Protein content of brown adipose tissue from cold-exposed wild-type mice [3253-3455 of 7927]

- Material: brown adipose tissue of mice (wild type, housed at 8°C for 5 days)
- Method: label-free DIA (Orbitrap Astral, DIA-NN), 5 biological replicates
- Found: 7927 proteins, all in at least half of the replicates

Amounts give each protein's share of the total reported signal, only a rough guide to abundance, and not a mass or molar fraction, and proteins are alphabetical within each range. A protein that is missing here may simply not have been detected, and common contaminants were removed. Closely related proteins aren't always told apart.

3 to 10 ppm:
Symbol	Protein id	Protein
Adam17	Q9Z0F8	Disintegrin and metalloproteinase domain-containing protein 17
Akap5	D3YVF0	A-kinase anchor protein 5
Akr1c13	Q8VC28	Aldo-keto reductase family 1 member C13
Alkbh3	Q8K1E6	Alpha-ketoglutarate-dependent dioxygenase alkB homolog 3
Alox5ap	P30355	Arachidonate 5-lipoxygenase-activating protein
Amz2	Q400C8	Archaemetzincin-2
Ankfy1	Q810B6	Rabankyrin-5
Arhgap18	Q8K0Q5	Rho GTPase-activating protein 18
Arhgap29	Q8CGF1	Rho GTPase-activating protein 29
Arhgap5	P97393	Rho GTPase-activating protein 5
Arl2	Q9D0J4	ADP-ribosylation factor-like protein 2
Arpin	Q9D0A3	Arpin
Arrb1	Q8BWG8	Beta-arrestin-1
Atg3	Q9CPX6	Ubiquitin-like-conjugating enzyme ATG3
Atox1	O08997	Copper transport protein ATOX1
Atp5pf	P97450	ATP synthase peripheral stalk subunit F6, mitochondrial
Atp9a	O70228	Probable phospholipid-transporting ATPase IIA
Atpsckmt	Q9D1Z3	ATP synthase subunit C lysine N-methyltransferase
Banf1	O54962	Barrier-to-autointegration factor
Baz1b	Q9Z277	Tyrosine-protein kinase BAZ1B
Bclaf1	Q8K019	Bcl-2-associated transcription factor 1
Bola1	Q9D8S9	BolA-like protein 1
Brcc3	P46737	Lys-63-specific deubiquitinase BRCC36
C4bpa	P08607	C4b-binding protein
Cask	O70589	Peripheral plasma membrane protein CASK
Ccdc6	D3YZP9	Coiled-coil domain-containing protein 6
Cd68	P31996	Macrosialin
Cdc42ep1	Q91W92	Cdc42 effector protein 1
Cept1	Q8BGS7	Choline/ethanolaminephosphotransferase 1
Cidec	P56198	Lipid transferase CIDEC
Cltb	Q6IRU5	Clathrin light chain B
Cmtr1	Q9DBC3	Cap-specific mRNA (nucleoside-2'-O-)-methyltransferase 1
Cnn3	Q9DAW9	Calponin-3
Commd2	Q8BXC6	COMM domain-containing protein 2
Cpped1	Q8BFS6	Serine/threonine-protein phosphatase CPPED1
Cps1	Q8C196	Carbamoyl-phosphate synthase [ammonia], mitochondrial
Ctsl	P06797	Procathepsin L
Ctss	O70370	Cathepsin S
Cyp4v2	Q9DBW0	Cytochrome P450 4V2
D17h6s53e	Q9Z1R4	Uncharacterized protein C6orf47 homolog
Dcakd	Q8BHC4	Dephospho-CoA kinase domain-containing protein
Ddx39a	Q8VDW0	ATP-dependent RNA helicase DDX39A
Dhtkd1	A2ATU0	2-oxoadipate dehydrogenase complex component E1
Diaph2	O70566	Protein diaphanous homolog 2
Dip2a	Q8BWT5	Disco-interacting protein 2 homolog A
Dnm1	P39053	Dynamin-1
Dock8	Q8C147	Dedicator of cytokinesis protein 8
Dtymk	P97930	Thymidylate kinase
Dynlrb1	P62627	Dynein light chain roadblock-type 1
Ei24	Q61070	Etoposide-induced protein 2.4
Emd	O08579	Emerin
Eml3	Q8VC03	Echinoderm microtubule-associated protein-like 3
Fbln1	Q08879	Fibulin-1
Fbln2	P37889	Fibulin-2
Fgd5	Q80UZ0	FYVE, RhoGEF and PH domain-containing protein 5
Fggy	A2AJL3	FGGY carbohydrate kinase domain-containing protein
Fkbp15	Q6P9Q6	FK506-binding protein 15
Fkbp9	Q9Z247	Peptidyl-prolyl cis-trans isomerase FKBP9
Fmnl2	A2APV2	Formin-like protein 2
Fmr1	P35922	Fragile X messenger ribonucleoprotein 1
Focad	A2AKG8	Focadhesin
Gfpt1	P47856	Glutamine--fructose-6-phosphate aminotransferase [isomerizing] 1
Gga2	Q6P5E6	ADP-ribosylation factor-binding protein GGA2
Ghdc	Q99J23	GH3 domain-containing protein
Glrx	Q9QUH0	Glutaredoxin-1
Golph3	Q9CRA5	Golgi phosphoprotein 3
Gosr2	O35166	Golgi SNAP receptor complex member 2
Gpcpd1	Q8C0L9	Glycerophosphocholine phosphodiesterase GPCPD1
Gtf2i	Q9ESZ8	General transcription factor II-I
H2-Ab1	P14483	H-2 class II histocompatibility antigen, A beta chain
Hgsnat	Q3UDW8	Heparan-alpha-glucosaminide N-acetyltransferase
Hsdl1	Q8BTX9	Inactive hydroxysteroid dehydrogenase-like protein 1
Hspa14	Q99M31	Heat shock 70 kDa protein 14
Hspb8	Q9JK92	Heat shock protein beta-8
Hspbp1	Q99P31	Hsp70-binding protein 1
Ier3ip1	Q9CR20	Immediate early response 3-interacting protein 1
Ikbip	Q9DBZ1	Inhibitor of nuclear factor kappa-B kinase-interacting protein
Ikbkb	O88351	Inhibitor of nuclear factor kappa-B kinase subunit beta
Immp2l	Q8BPT6	Mitochondrial inner membrane protease subunit 2
Isyna1	Q9JHU9	Inositol-3-phosphate synthase 1
Itgav	P43406	Integrin alpha-V
Itm2b	O89051	Integral membrane protein 2B
Itsn1	Q9Z0R4	Intersectin-1
Kcnj8	P97794	ATP-sensitive inward rectifier potassium channel 8
Kif1b	Q60575	Kinesin-like protein KIF1B
Lancl1	O89112	Glutathione S-transferase LANCL1
Lancl2	Q9JJK2	LanC-like protein 2
Lbp	Q61805	Lipopolysaccharide-binding protein
Lnpk	Q7TQ95	Endoplasmic reticulum junction formation protein lunapark
Lrrfip1	Q3UZ39	Leucine-rich repeat flightless-interacting protein 1
Lss	Q8BLN5	Lanosterol synthase
Luzp1	Q8R4U7	Leucine zipper protein 1
Map1s	Q8C052	Microtubule-associated protein 1S
Map2k3	O09110	Dual specificity mitogen-activated protein kinase kinase 3
Mia2	Q91ZV0	Melanoma inhibitory activity protein 2
Mindy1	Q76LS9	Ubiquitin carboxyl-terminal hydrolase MINDY-1
Mroh1	E0CZ22	Maestro heat-like repeat-containing protein family member 1
Mst1r	Q62190	Macrophage-stimulating protein receptor
Mtg1	Q8R2R6	Mitochondrial ribosome-associated GTPase 1
Mttp	O08601	Microsomal triglyceride transfer protein large subunit
Mybpc2	Q5XKE0	Myosin-binding protein C, fast-type
Nefh	P19246	Neurofilament heavy polypeptide
Nek7	Q9ES74	Serine/threonine-protein kinase Nek7
Ngly1	Q9JI78	Peptide-N(4)-(N-acetyl-beta-glucosaminyl)asparagine amidase
Nop10	Q9CQS2	H/ACA ribonucleoprotein complex subunit 3
Nos3	P70313	Nitric oxide synthase 3
Nrbp1	Q99J45	Nuclear receptor-binding protein
Nrbp2	Q91V36	Nuclear receptor-binding protein 2
Nt5c	Q9JM14	5'(3')-deoxyribonucleotidase, cytosolic type
Nub1	P54729	NEDD8 ultimate buster 1
Nudcd1	Q6PIP5	NudC domain-containing protein 1
Nudt8	Q9CR24	Mitochondrial coenzyme A diphosphatase NUDT8
Nudt9	Q8BVU5	ADP-ribose pyrophosphatase, mitochondrial
Nup35	Q8R4R6	Nucleoporin NUP35
Ogfr	Q99PG2	Opioid growth factor receptor
Paqr9	Q6TCG2	Membrane progesterone receptor epsilon
Parp9	Q8CAS9	Protein mono-ADP-ribosyltransferase PARP9
Pcmt1	P23506	Protein-L-isoaspartate(D-aspartate) O-methyltransferase
Pea15	Q62048	Astrocytic phosphoprotein PEA-15
Pf4	Q9Z126	Platelet factor 4
Phyh	O35386	Phytanoyl-CoA dioxygenase, peroxisomal
Pigk	Q9CXY9	GPI-anchor transamidase
Pip4p1	Q3TWL2	Type 1 phosphatidylinositol 4,5-bisphosphate 4-phosphatase
Pir	Q9D711	Pirin
Pitpnc1	Q8K4R4	Cytoplasmic phosphatidylinositol transfer protein 1
Plxnd1	Q3UH93	Plexin-D1
Pnkp	Q9JLV6	Bifunctional polynucleotide phosphatase/kinase
Poglut1	Q8BYB9	Protein O-glucosyltransferase 1
Polr2e	Q80UW8	DNA-directed RNA polymerases I, II, and III subunit RPABC1
Ppp1r12c	Q3UMT1	Protein phosphatase 1 regulatory subunit 12C
Ppp1r9b	Q6R891	Neurabin-2
Ppp2r2d	Q925E7	Serine/threonine-protein phosphatase 2A 55 kDa regulatory subunit B delta isoform
Ppt2	O35448	Lysosomal thioesterase PPT2
Prmt3	Q922H1	Protein arginine N-methyltransferase 3
Psmd9	Q9CR00	26S proteasome non-ATPase regulatory subunit 9
Psmf1	Q8BHL8	Proteasome inhibitor PI31 subunit
Ptbp2	Q91Z31	Polypyrimidine tract-binding protein 2
Ptp4a2	O70274	Protein tyrosine phosphatase type IVA 2
Ptpn23	Q6PB44	Tyrosine-protein phosphatase non-receptor type 23
Ptpn9	O35239	Tyrosine-protein phosphatase non-receptor type 9
Q6PIU9	Q6PIU9	Uncharacterized protein FLJ45252 homolog
Rabep1	O35551	Rab GTPase-binding effector protein 1
Rbm17	Q8JZX4	Splicing factor 45
Rbm39	Q8VH51	RNA-binding protein 39
Rictor	Q6QI06	Rapamycin-insensitive companion of mTOR
Rida	P52760	2-iminobutanoate/2-iminopropanoate deaminase
Rimoc1	Q8BR90	RAB7A-interacting MON1-CCZ1 complex subunit 1
Rplp2	P99027	Large ribosomal subunit protein P2
Rptor	Q8K4Q0	Regulatory-associated protein of mTOR
Rrm1	P07742	Ribonucleoside-diphosphate reductase large subunit
Sbf1	Q6ZPE2	Myotubularin-related protein 5
Scarb1	Q61009	Scavenger receptor class B member 1
Scrib	Q80U72	Protein scribble homolog
Sdcbp	O08992	Syntenin-1
Sema7a	Q9QUR8	Semaphorin-7A
Septin5	Q9Z2Q6	Septin-5
Serpinb1a	Q9D154	Leukocyte elastase inhibitor A
Sh3pxd2b	A2AAY5	SH3 and PX domain-containing protein 2B
Slc12a9	Q99MR3	Solute carrier family 12 member 9
Smarcb1	Q9Z0H3	SWI/SNF-related matrix-associated actin-dependent regulator of chromatin subfamily B member 1
Smchd1	Q6P5D8	Structural maintenance of chromosomes flexible hinge domain-containing protein 1
Smpd1	Q04519	Sphingomyelin phosphodiesterase
Smpd2	O70572	Sphingomyelin phosphodiesterase 2
Snap29	Q9ERB0	Synaptosomal-associated protein 29
Snx18	Q91ZR2	Sorting nexin-18
Stag1	Q9D3E6	Cohesin subunit SA-1
Stk24	Q99KH8	Serine/threonine-protein kinase 24
Stk38	Q91VJ4	Serine/threonine-protein kinase 38
Sts	P50427	Steryl-sulfatase
Stx16	Q8BVI5	Syntaxin-16
Stx18	Q8VDS8	Syntaxin-18
Susd2	Q9DBX3	Sushi domain-containing protein 2
Tbc1d13	Q8R3D1	TBC1 domain family member 13
Th	P24529	Tyrosine 3-monooxygenase
Tm9sf1	Q9DBU0	Transmembrane 9 superfamily member 1
Tmcc3	Q8R310	Transmembrane and coiled-coil domain protein 3
Tmem120b	Q3TA38	Transmembrane protein 120B
Tmem88	Q9D0N8	Transmembrane protein 88
Tnfaip8	Q921Z5	Tumor necrosis factor alpha-induced protein 8
Tnnc2	P20801	Troponin C, skeletal muscle
Tnpo3	Q6P2B1	Transportin-3
Tom1	O88746	Target of Myb1 membrane trafficking protein
Tomm40l	Q9CZR3	Mitochondrial import receptor subunit TOM40B
Trappc2l	Q9JME7	Trafficking protein particle complex subunit 2-like protein
Trir	Q9D735	Telomerase RNA component interacting RNase
Trp53i11	Q4QQM4	Tumor protein p53-inducible protein 11
Txndc2	Q6P902	Thioredoxin domain-containing protein 2
Uap1	Q91YN5	UDP-N-acetylhexosamine pyrophosphorylase
Ubxn6	Q99PL6	UBX domain-containing protein 6
Ugt2b17	P17717	UDP-glucuronosyltransferase 2B17
Unc45a	Q99KD5	Protein unc-45 homolog A
Usp8	Q80U87	Ubiquitin carboxyl-terminal hydrolase 8
Vcam1	P29533	Vascular cell adhesion protein 1
Vma21	Q78T54	Vacuolar ATPase assembly integral membrane protein Vma21
Washc5	Q8C2E7	WASH complex subunit 5
Wdr11	Q8K1X1	WD repeat-containing protein 11
Wdr13	Q91V09	WD repeat-containing protein 13
Wdr5	P61965	WD repeat-containing protein 5
Wdr77	Q99J09	Methylosome protein WDR77
Xpo7	Q9EPK7	Exportin-7
Xrn2	Q9DBR1	5'-3' exoribonuclease 2
Yipf6	Q8BR70	Protein YIPF6
Zzef1	Q5SSH7	Zinc finger ZZ-type and EF-hand domain-containing protein 1